Title: TG 66:18

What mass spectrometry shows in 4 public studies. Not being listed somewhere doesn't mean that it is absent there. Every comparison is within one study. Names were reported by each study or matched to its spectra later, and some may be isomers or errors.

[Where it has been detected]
• retina (Mus musculus)  2 studies
• cerebral cortex (Mus musculus)  1 study
• liver (Mus musculus)  1 study
• kidney (Mus musculus)  1 study